**comta – Catechol O-methyltransferase A in Danio rerio [F4ZGF2]**

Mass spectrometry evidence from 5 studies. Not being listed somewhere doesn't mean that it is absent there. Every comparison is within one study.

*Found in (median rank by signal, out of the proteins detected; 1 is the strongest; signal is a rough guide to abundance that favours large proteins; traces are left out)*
liver  rank 430 of 3000 (2 studies, 410 to 460)
larva  rank 2800 of 6000 (1 study)
larval trunk  rank 3500 of 5700 (1 study)
embryo  rank 4100 of 7700 (1 study)